Itih2 (Inter-alpha-trypsin inhibitor heavy chain 2) in Rattus norvegicus [D3ZFH5]

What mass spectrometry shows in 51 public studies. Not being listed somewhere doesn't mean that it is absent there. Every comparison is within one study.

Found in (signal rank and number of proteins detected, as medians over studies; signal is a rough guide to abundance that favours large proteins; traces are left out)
  blood plasma; rank 64 of 230 (3 studies, 49 to 65)
  cerebrospinal fluid; rank 130 of 730 (2 studies, 110 to 160)
  left atrium; rank 560 of 5600 (1 study)
  right atrium; rank 590 of 5700 (1 study)
  skin; rank 260 of 780 (1 study)
  cochlea; rank 440 of 2000 (1 study)
  right ventricle; rank 760 of 5300 (1 study)
  left ventricle; rank 770 of 5400 (1 study)
  blood; rank 510 of 1400 (1 study)
  bronchoalveolar lavage fluid; rank 320 of 470 (1 study)
  lung; rank 1300 of 7600 (2 studies, 1100 to 1500)
  ovary; rank 750 of 2400 (1 study)
  heart left ventricle; rank 1000 of 3300 (3 studies, 370 to 1000)
  heart; rank 1200 of 4300 (8 studies, middle half 1200 to 1300)
  biotube graft; rank 870 of 1600 (1 study)
  liver; rank 1400 of 3600 (8 studies, middle half 1200 to 1500)
  neurointermediate lobe of pituitary; rank 2000 of 7400 (2 studies, 1600 to 2400)
  primitive heart tube; rank 2000 of 7100 (1 study)
  cardiomyocytes; rank 2100 of 5500 (1 study)
  trigeminal ganglion; rank 2000 of 4800 (1 study)
  prostate; rank 1800 of 3900 (1 study)
  submandibular gland; rank 2100 of 4700 (1 study)
  thymus; rank 2300 of 3800 (1 study)
  heart primordium; rank 3600 of 7200 (1 study)
  hippocampus; rank 3700 of 7300 (2 studies, 3400 to 4000)
  kidney; rank 3200 of 5100 (1 study)
  frontal cortex; rank 3900 of 6700 (1 study)

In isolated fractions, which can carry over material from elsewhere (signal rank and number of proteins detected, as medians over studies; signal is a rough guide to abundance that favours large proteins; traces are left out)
  blood plasma, depleted of abundant proteins; rank 67 of 270 (3 studies, 47 to 110)
  primary hepatocytes, culture medium; rank 180 of 720 (1 study)
  right ventricle, mitochondria; rank 640 of 2500 (1 study)
  liver, microsomes; rank 1500 of 5400 (1 study)

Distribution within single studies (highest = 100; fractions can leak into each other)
  lung 100, kidney 22, skeletal muscle 15, testis 12

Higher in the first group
  blood serum of adult rats; Walker 256 tumour-bearing vs healthy control, both sedentary: 3x (n=5)
  blood serum of adult rats; trained Walker 256 tumour-bearing vs healthy sedentary control: 4.3x (n=5)
  right cerebral cortex of adult rats; MCAO with 7 days reperfusion vs sham: 2.5x (n=4)
  right cerebral cortex of adult rats; MCAO with 14 days reperfusion vs sham: 3.7x (n=4)
  hearts of young Sprague-Dawley rats, males and females pooled; doxorubicin vs saline: 1.5x (n=6)
  left ventricular myocardium of adult male Sprague-Dawley rats; 4 h after 13.5 min ischemia-reperfusion vs early time point, without preconditioning: 2.1x (n=8)
  liver of adult female Wistar rats; pregnancy (day 18 of gestation) vs non-pregnant: 1.7x (n=7)
  lung tissue of rats; 3 h after oleic acid vs before treatment: 4.8x (n=3)
  lung tissue of rats; 6 h after oleic acid vs before treatment: 3.7x (n=3)
  spinal cord of adult Sprague-Dawley rats; cryoapplication spinal cord injury site vs intact (15 h): 5.9x (n=2)

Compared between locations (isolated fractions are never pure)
  femoral bone tissue of rats; defect callus with scaffold vs contralateral bone, diabetic rats, 21 days: 1.5x higher (n=4)
  Rattus norvegicus; lung vs kidney: 4.2x higher (n=4)